## Drosophila melanogaster Bruce – BIR repeat containing ubiquitin-conjugating enzyme, isoform B

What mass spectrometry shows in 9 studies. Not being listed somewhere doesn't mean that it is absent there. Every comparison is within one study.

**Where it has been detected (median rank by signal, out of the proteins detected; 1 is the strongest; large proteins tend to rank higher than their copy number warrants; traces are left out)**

• S2R+ cells; no. 750 of 4200 (1 study)
• testis; no. 1100 of 5700 (1 study)
• larva; no. 1500 of 5000 (1 study)
• prepupa; no. 2000 of 6900 (1 study)
• head; no. 3200 of 5800 (2 studies, 2700 to 3800)

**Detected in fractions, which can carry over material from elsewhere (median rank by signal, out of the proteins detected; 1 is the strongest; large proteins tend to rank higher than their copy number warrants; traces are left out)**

• S2 cells, lipid droplets; no. 920 of 4100 (1 study)

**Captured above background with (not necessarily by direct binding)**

• Golgi Mgat2-TurboID vs lacZ without TurboID, in NeutrAvidin pull-downs of biotinylated proteins from fat body of Drosophila melanogaster larvae 6 h after wing imaginal disc ablation: 2.9× (n=3)
• Golgi Mgat2-TurboID vs cytosolic V5-TurboID labeling, in NeutrAvidin pull-downs of biotinylated proteins from fat body of Drosophila melanogaster larvae 0 h after wing imaginal disc ablation: 4.2× (n=3)
• ER BirA*G3-ER vs cytosolic V5-TurboID labeling, in NeutrAvidin pull-downs of biotinylated proteins from fat body of Drosophila melanogaster larvae 0 h after wing imaginal disc ablation: 5.8× (n=3)
• Golgi Mgat2-TurboID vs lacZ without TurboID, in NeutrAvidin pull-downs of biotinylated proteins from fat body of non-ablated Drosophila melanogaster larvae, sampled at the 0 h time point: 4× (n=3); this study has 2 more such comparisons
• V5-Sting pull-down vs EGFP control, in anti-V5 pull-downs from Drosophila melanogaster S2 cells: 4.7× (n=6)
• V5-Sting with cGAS pull-down vs EGFP control, in anti-V5 pull-downs from Drosophila melanogaster S2 cells: 4.6× (n=6)
• Cmb:GFP with GFP nanobody-TurboID vs flies without Cmb:GFP, in streptavidin pull-downs from testes lysates of Drosophila expressing GFP nanobody-TurboID: 2.8× (n=3)